Title: Homoserine dehydrogenase (LOC_Os12g03190), Oryza sativa

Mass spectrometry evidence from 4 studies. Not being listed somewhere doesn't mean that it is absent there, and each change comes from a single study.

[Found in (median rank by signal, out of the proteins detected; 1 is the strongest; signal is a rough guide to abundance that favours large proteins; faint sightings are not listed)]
- shoot (Oryza sativa with Rhizoctonia solani) — #1200 of 4300 (1 study)
- shoot — #1200 of 4300 (1 study)
- anther — #920 of 1700 (1 study)
- leaf — #1600 of 4500 (2 studies, 710 to 2400)